## Cacng6 Voltage-dependent calcium channel gamma-6 subunit in Mus musculus

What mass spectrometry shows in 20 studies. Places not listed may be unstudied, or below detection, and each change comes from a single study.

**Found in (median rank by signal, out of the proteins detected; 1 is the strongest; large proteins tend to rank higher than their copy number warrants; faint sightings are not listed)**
- gastrocnemius muscle	rank 1200 of 4100 (3 studies, 1100 to 1700)
- skeletal muscle	rank 1300 of 3600 (9 studies, middle half 1200 to 1500)
- quadriceps muscle	rank 1300 of 3100 (3 studies, 470 to 1800)
- triceps brachii muscle	rank 1100 of 2000 (1 study)
- tibialis anterior muscle	rank 1500 of 3000 (1 study)
- skeletal muscle fibers	rank 1300 of 1800 (1 study)
- soleus muscle	rank 2400 of 4900 (2 studies, 2000 to 2800)

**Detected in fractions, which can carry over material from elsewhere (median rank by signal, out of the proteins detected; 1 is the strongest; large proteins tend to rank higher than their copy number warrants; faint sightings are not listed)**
- skeletal muscle, soluble fraction	rank 600 of 3100 (1 study)

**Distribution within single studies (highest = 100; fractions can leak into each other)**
- skeletal muscle 100

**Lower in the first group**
- voluntary wheel running vs sedentary, female mice at ZT4 [biceps femoris muscle of young mice]: 1.7-fold (n=3)